**Spsb2, SPRY domain-containing SOCS box protein 2, Mus musculus**

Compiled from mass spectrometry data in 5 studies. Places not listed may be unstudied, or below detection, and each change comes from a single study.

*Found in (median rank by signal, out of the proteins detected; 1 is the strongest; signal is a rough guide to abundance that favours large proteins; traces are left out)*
C2C12 myotubes	no. 2400 of 5300 (2 studies, 1600 to 3100)
small intestine	no. 4300 of 6900 (1 study)
Hepa 1-6 cells	no. 5400 of 7800 (1 study)

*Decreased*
LPS plus dexamethasone vs LPS alone (24 h) — bone marrow-derived macrophages differentiated in vitro with M-CSF from C57BL/6J mice — 1.8x (n=4)
sorafenib vs DMSO — C2C12 mouse myotubes — 2.4x (n=3)